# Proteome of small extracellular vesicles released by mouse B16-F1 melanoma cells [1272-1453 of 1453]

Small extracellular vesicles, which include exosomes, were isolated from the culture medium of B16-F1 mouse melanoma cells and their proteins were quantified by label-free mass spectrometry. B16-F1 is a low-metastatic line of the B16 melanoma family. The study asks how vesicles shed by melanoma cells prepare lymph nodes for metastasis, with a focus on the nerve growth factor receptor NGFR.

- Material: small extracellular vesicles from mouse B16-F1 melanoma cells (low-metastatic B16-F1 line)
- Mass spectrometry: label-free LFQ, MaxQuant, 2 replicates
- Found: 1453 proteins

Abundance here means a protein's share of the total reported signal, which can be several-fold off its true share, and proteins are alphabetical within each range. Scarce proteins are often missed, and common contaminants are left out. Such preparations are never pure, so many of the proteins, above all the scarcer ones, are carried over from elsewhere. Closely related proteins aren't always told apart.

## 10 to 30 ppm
- Abcc2 ATP-binding cassette sub-family C member 2 [usual location: apical cell membrane]
- Acat1 Acetyl-CoA acetyltransferase, mitochondrial [usual location: mitochondrion]
- Adamtsl4 ADAMTS-like protein 4 [usual location: secreted and extracellular space]
- Afdn Afadin [usual location: cell junction and adherens junction]
- Arf2 ADP-ribosylation factor 2 [usual location: Golgi]
- Arhgap1 Rho GTPase-activating protein 1 [usual location: cytoplasm]
- Atp6ap1 V-type proton ATPase subunit S1 [usual location: endoplasmic reticulum and cytoplasmic vesicle]
- Atxn10 Ataxin-10 [usual location: cytoplasm and perinuclear region]
- Bag6 Large proline-rich protein BAG6 [usual location: cytoplasm and cytosol]
- C1qbp Complement component 1 Q subcomponent-binding protein, mitochondrial [usual location: mitochondrion and nucleus]
- Ccdc39 Coiled-coil domain-containing protein 39 [usual location: cytoplasm and cytoskeleton]
- Cdc42se2 CDC42 small effector protein 2 [usual location: cytoplasm and cytoskeleton]
- Cmbl Carboxymethylenebutenolidase homolog [usual location: cytoplasm and cytosol]
- Cnn3 Calponin-3
- Copa Coatomer subunit alpha [usual location: cytoplasm and Golgi]
- Cryab Alpha-crystallin B chain [usual location: cytoplasm and cytosol]
- Dnajc13 DnaJ heat shock protein family (Hsp40) member C13
- Efcab14 EF-hand calcium-binding domain-containing protein 14
- Eif3a Eukaryotic translation initiation factor 3 subunit A [usual location: cytoplasm and cytoskeleton]
- Eif3h Eukaryotic translation initiation factor 3 subunit H [usual location: cytoplasm]
- Emilin1 EMILIN-1 [usual location: secreted and extracellular space]
- Etfa Electron transfer flavoprotein subunit alpha, mitochondrial [usual location: mitochondrion]
- FAM120A Constitutive coactivator of PPAR-gamma-like protein 1 [usual location: cytoplasm and cell membrane]
- Fzd6 Frizzled-6 [usual location: membrane and cell membrane]
- Gne Bifunctional UDP-N-acetylglucosamine 2-epimerase/N-acetylmannosamine kinase [usual location: cytoplasm and cytosol]
- Gprc5b G-protein coupled receptor family C group 5 member B [usual location: cell membrane and cytoplasmic vesicle membrane]
- Gspt1 Eukaryotic peptide chain release factor GTP-binding subunit ERF3A
- Hadha Trifunctional enzyme subunit alpha, mitochondrial [usual location: mitochondrion]
- Hip1 Huntingtin-interacting protein 1 [usual location: cytoplasm and nucleus]
- Hnrnpab Heterogeneous nuclear ribonucleoprotein A/B [usual location: nucleus and cytoplasm]
- Immt MICOS complex subunit Mic60 [usual location: mitochondrion]
- Josd1 Josephin-1 [usual location: cell membrane and cytoplasm]
- Kif4 Chromosome-associated kinesin KIF4 [usual location: nucleus and chromosome]
- Kpna2 Importin subunit alpha-1 [usual location: cytoplasm and nucleus]
- Lasp1 LIM and SH3 domain protein 1 [usual location: cytoplasm and cell cortex]
- Marchf8 E3 ubiquitin-protein ligase MARCHF8 [usual location: Golgi and endoplasmic reticulum]
- Me1 NADP-dependent malic enzyme [usual location: cytoplasm]
- Mical3 [F-actin]-monooxygenase MICAL3 [usual location: cytoplasm and cell cortex]
- Mtco2 Cytochrome c oxidase subunit 2 [usual location: mitochondrion]
- Mxra8 Matrix remodeling-associated protein 8 [usual location: cell membrane and cell junction]
- Myom3 Myomesin-3 [usual location: cytoplasm and myofibril]
- Ncl Nucleolin [usual location: nucleus and nucleolus]
- Nedd8 Ubiquitin-like protein NEDD8 [usual location: nucleus]
- Nostrin Nostrin [usual location: cell membrane and cytoplasmic vesicle]
- Nucb1 Nucleobindin-1 [usual location: Golgi and cytoplasm]
- Ostf1 Osteoclast-stimulating factor 1 [usual location: cytoplasm]
- Pa2g4 Proliferation-associated protein 2G4 [usual location: cytoplasm and nucleus]
- Pabpc4 Polyadenylate-binding protein
- Paics Bifunctional phosphoribosylaminoimidazole carboxylase/phosphoribosylaminoimidazole succinocarboxamide synthetase
- Pak2 Serine/threonine-protein kinase PAK 2 [usual location: cytoplasm and nucleus]
- Pard3 Partitioning defective 3 homolog
- Pcmt1 Protein-L-isoaspartate(D-aspartate) O-methyltransferase [usual location: cytoplasm and cytosol]
- Peli1 E3 ubiquitin-protein ligase pellino homolog 1 [usual location: chromosome]
- Plod3 Multifunctional procollagen lysine hydroxylase and glycosyltransferase LH3 [usual location: rough endoplasmic reticulum and endoplasmic reticulum]
- Pnkd Probable thioesterase PNKD [usual location: cell membrane and mitochondrion]
- Ppa1 Inorganic pyrophosphatase [usual location: cytoplasm]
- Prmt1/Prmt8 Protein arginine N-methyltransferase 1 [usual location: nucleus and nucleoplasm]
- Psmb3 Proteasome subunit beta type-3 [usual location: cytoplasm and nucleus]
- Psmb5 Proteasome subunit beta type-5 [usual location: cytoplasm and nucleus]
- Ptprg Receptor-type tyrosine-protein phosphatase gamma [usual location: membrane]
- Rab23 Ras-related protein Rab-23 [usual location: cell membrane and cytoplasm]
- Rab31 Ras-related protein Rab-31 [usual location: early endosome and Golgi]
- Rab43 Ras-related protein Rab-43 [usual location: cytoplasmic vesicle and phagosome]
- Rad23b UV excision repair protein RAD23 homolog B [usual location: nucleus and cytoplasm]
- Rhoc Rho-related GTP-binding protein RhoC [usual location: cell membrane and cleavage furrow]
- Rnf19b E3 ubiquitin-protein ligase RNF19B [usual location: cytoplasmic granule membrane and endoplasmic reticulum]
- Rpl30 Large ribosomal subunit protein eL30 [usual location: cytoplasm]
- Rpl9 Large ribosomal subunit protein uL6 [usual location: cytoplasm]
- Sar1a/Sar1b Small COPII coat GTPase SAR1A [usual location: endoplasmic reticulum and Golgi]
- Sec23ip SEC23-interacting protein [usual location: cytoplasmic vesicle and copii-coated vesicle membrane]
- Sema4b Semaphorin-4B [usual location: membrane]
- Shcbp1 SHC SH2 domain-binding protein 1 [usual location: midbody and cytoplasm]
- Slc25a3 Solute carrier family 25 member 3 [usual location: mitochondrion]
- Snx18 Sorting nexin-18 [usual location: endomembrane system and endosome membrane]
- Spr Sepiapterin reductase [usual location: cytoplasm]
- Spry1 Protein sprouty homolog 1 [usual location: cytoplasm and membrane]
- Srp14 Signal recognition particle 14 kDa protein [usual location: cytoplasm]
- Srp9 Signal recognition particle 9 kDa protein [usual location: cytoplasm]
- Tm9sf1 Transmembrane 9 superfamily member 1 [usual location: lysosome and cytoplasmic vesicle]
- Trpm7 Transient receptor potential cation channel subfamily M member 7 [usual location: cell membrane and cytoplasmic vesicle membrane]
- Txnrd1 Thioredoxin reductase 1, cytoplasmic [usual location: cytoplasm]
- Utrn Utrophin
- Vps37a Vacuolar protein sorting-associated protein 37A [usual location: late endosome membrane and nucleus]
- Zdhhc13 Palmitoyltransferase ZDHHC13 [usual location: Golgi and cytoplasmic vesicle membrane]
- Zyx Zyxin [usual location: cytoplasm and cytoskeleton]

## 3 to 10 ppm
- Abcd3 ATP-binding cassette sub-family D member 3 [usual location: peroxisome]
- Acsl4 Long-chain-fatty-acid--CoA ligase 4 [usual location: mitochondrion and peroxisome]
- Acvr1b Activin receptor type-1B [usual location: cell membrane]
- Agl Glycogen debranching enzyme
- Aimp2 Aminoacyl tRNA synthase complex-interacting multifunctional protein 2 [usual location: cytoplasm and cytosol]
- Akt1 RAC-alpha serine/threonine-protein kinase [usual location: cytoplasm and nucleus]
- Ap2a2 AP-2 complex subunit alpha-2 [usual location: cell membrane and membrane]
- Arl15 ADP-ribosylation factor-like protein 15
- Arsb Arylsulfatase B [usual location: lysosome and cell surface]
- Atp5po ATP synthase peripheral stalk subunit OSCP, mitochondrial [usual location: mitochondrion]
- Bcam Basal cell adhesion molecule [usual location: cell membrane]
- Bnip3l BCL2/adenovirus E1B 19 kDa protein-interacting protein 3-like [usual location: nucleus and endoplasmic reticulum]
- Calcoco1 Calcium-binding and coiled-coil domain-containing protein 1 [usual location: cytoplasm and nucleus]
- Calhm2 Calcium homeostasis modulator protein 2 [usual location: cell membrane]
- Camk2d Calcium/calmodulin-dependent protein kinase type II subunit delta [usual location: cell membrane and sarcolemma]
- Casq1 Calsequestrin-1 [usual location: endoplasmic reticulum and sarcoplasmic reticulum]
- Cdc42bpb Serine/threonine-protein kinase MRCK beta [usual location: cytoplasm and cell membrane]
- Celf2 CUGBP Elav-like family member 2 [usual location: nucleus and cytoplasm]
- Clcn5 H(+)/Cl(-) exchange transporter 5 [usual location: Golgi and endosome membrane]
- Col1a1 Collagen alpha-1(I) chain [usual location: secreted and extracellular space]
- Cpne1 Copine-1 [usual location: nucleus and cytoplasm]
- Dctn1 Dynactin subunit 1 [usual location: cytoplasm and cytoskeleton]
- Ddx1 ATP-dependent RNA helicase DDX1 [usual location: nucleus and cytoplasm]
- Dlg5 Disks large homolog 5 [usual location: cell junction and cell membrane]
- Dpyd Dihydropyrimidine dehydrogenase [NADP(+)] [usual location: cytoplasm]
- Dtx2 Probable E3 ubiquitin-protein ligase DTX2 [usual location: cytoplasm and nucleus]
- Eif3d Eukaryotic translation initiation factor 3 subunit D [usual location: cytoplasm]
- Eif3e Eukaryotic translation initiation factor 3 subunit E [usual location: cytoplasm and nucleus]
- Eif3i Eukaryotic translation initiation factor 3 subunit I [usual location: cytoplasm]
- Eif4g1 Eukaryotic translation initiation factor 4 gamma 1 [usual location: cytoplasm and nucleus]
- Epdr1 Mammalian ependymin-related protein 1 [usual location: lysosome and secreted]
- Evc2 Limbin [usual location: cell membrane and cytoplasm]
- Get3 ATPase GET3 [usual location: cytoplasm and endoplasmic reticulum]
- Glg1 Golgi apparatus protein 1 [usual location: cell membrane and Golgi]
- Glud1 Glutamate dehydrogenase 1, mitochondrial [usual location: mitochondrion and endoplasmic reticulum]
- Golm1 Golgi membrane protein 1 [usual location: Golgi]
- Hnrnpa1 Heterogeneous nuclear ribonucleoprotein A1 [usual location: nucleus and cytoplasm]
- Hnrnpa2b1 Heterogeneous nuclear ribonucleoproteins A2/B1 [usual location: nucleus and nucleoplasm]
- Hnrnpl Heterogeneous nuclear ribonucleoprotein L [usual location: nucleus and nucleoplasm]
- Ilf3 Interleukin enhancer-binding factor 3 [usual location: nucleus and nucleolus]
- Kif20a Kinesin-like protein KIF20A [usual location: Golgi and cytoplasm]
- Klc1 Kinesin light chain 1 [usual location: cell projection and growth cone]
- Lap3 Cytosol aminopeptidase [usual location: cytoplasm]
- Lars1 Leucine--tRNA ligase, cytoplasmic [usual location: cytoplasm]
- Lima1 LIM domain and actin-binding protein 1 [usual location: cytoplasm and cell junction]
- Lrrc8d Volume-regulated anion channel subunit LRRC8D [usual location: cell membrane and endoplasmic reticulum]
- Maged1 Melanoma-associated antigen D1 [usual location: nucleus and cytoplasm]
- Mark3/Mark4/Mark2/… MAP/microtubule affinity-regulating kinase 3 [usual location: cell membrane and cell projection]
- Masp2 Mannan-binding lectin serine protease 2 [usual location: secreted]
- Mcoln2 Mucolipin-2 [usual location: cell membrane and lysosome]
- Mthfd1l Monofunctional C1-tetrahydrofolate synthase, mitochondrial [usual location: mitochondrion]
- Myo10 Unconventional myosin-X [usual location: cytoplasm and cytosol]
- Naca Nascent polypeptide-associated complex subunit alpha [usual location: cytoplasm and nucleus]
- Napepld N-acyl-phosphatidylethanolamine-hydrolyzing phospholipase D [usual location: Golgi and early endosome membrane]
- Npr2 Atrial natriuretic peptide receptor 2 [usual location: cell membrane]
- Orai1 Calcium release-activated calcium channel protein 1 [usual location: cell membrane and basolateral cell membrane]
- Pafah1b2 Platelet-activating factor acetylhydrolase IB subunit alpha2 [usual location: cytoplasm]
- Pdxk Pyridoxal kinase [usual location: cytoplasm and cytosol]
- Pfkp ATP-dependent 6-phosphofructokinase, platelet type [usual location: cytoplasm]
- Plekha1 Pleckstrin homology domain-containing family A member 1 [usual location: cytoplasm and cell membrane]
- Ppid Peptidyl-prolyl cis-trans isomerase D [usual location: cytoplasm and nucleus]
- Prkacb cAMP-dependent protein kinase catalytic subunit beta [usual location: cytoplasm and cell membrane]
- Ptma Prothymosin alpha [usual location: nucleus]
- Rapsn 43 kDa receptor-associated protein of the synapse [usual location: cell membrane and postsynaptic cell membrane]
- Rnf217 E3 ubiquitin-protein ligase RNF217 [usual location: membrane and cytoplasm]
- RO60 RNA-binding protein Ro60 [usual location: cytoplasm]
- Rpl10a Large ribosomal subunit protein uL1 [usual location: cytoplasm]
- Rps5 Small ribosomal subunit protein uS7 [usual location: cytoplasm and nucleus]
- Sec22b Vesicle-trafficking protein SEC22b [usual location: endoplasmic reticulum and Golgi]
- Sema7a Semaphorin-7A [usual location: cell membrane]
- Sgk3 Serine/threonine-protein kinase Sgk3 [usual location: cytoplasmic vesicle and early endosome]
- Slc12a6 Solute carrier family 12 member 6 [usual location: cell membrane and basolateral cell membrane]
- Slc16a6 Monocarboxylate transporter 7 [usual location: basolateral cell membrane]
- Slc19a1 Reduced folate transporter [usual location: cell membrane and apical cell membrane]
- Slc9a1 Sodium/hydrogen exchanger 1 [usual location: cell membrane and basolateral cell membrane]
- Sorbs1 Sorbin and SH3 domain-containing protein 1 [usual location: cell junction and adherens junction]
- Spast Spastin [usual location: membrane and endoplasmic reticulum]
- Ssb Lupus La protein homolog [usual location: nucleus]
- Tacc1 Transforming acidic coiled-coil-containing protein 1 [usual location: cytoplasm and nucleus]
- Tanc1 Protein TANC1 [usual location: postsynaptic density]
- Tbk1 Serine/threonine-protein kinase TBK1 [usual location: cytoplasm]
- Timp3 Metalloproteinase inhibitor 3 [usual location: secreted and extracellular space]
- Tmem165 Putative divalent cation/proton antiporter TMEM165 [usual location: Golgi]
- Tpd52l2 Tumor protein D54
- Trip12 E3 ubiquitin-protein ligase TRIP12 [usual location: nucleus and nucleoplasm]
- Tufm Elongation factor Tu, mitochondrial [usual location: mitochondrion]
- Ube2m NEDD8-conjugating enzyme Ubc12
- Vapa Vesicle-associated membrane protein-associated protein A [usual location: endoplasmic reticulum and cell membrane]
- Vps26b Vacuolar protein sorting-associated protein 26B [usual location: cytoplasm and membrane]
- Wasf2 Actin-binding protein WASF2 [usual location: cytoplasm and cytoskeleton]
- Zfyve19 Abscission/NoCut checkpoint regulator [usual location: cytoplasm and cytoskeleton]

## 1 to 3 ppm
- Abhd12 Lysophosphatidylserine lipase ABHD12 [usual location: endoplasmic reticulum and mitochondrion]
- Bltp1 Bridge-like lipid transfer protein family member 1 [usual location: cell membrane and endoplasmic reticulum]
- Dera Deoxyribose-phosphate aldolase [usual location: cytoplasm and cytoplasmic granule]
- Evc EvC complex member EVC [usual location: cell membrane and cytoplasm]
- Jag1 Protein jagged-1 [usual location: membrane and cell membrane]
- Mkrn1 E3 ubiquitin-protein ligase makorin-1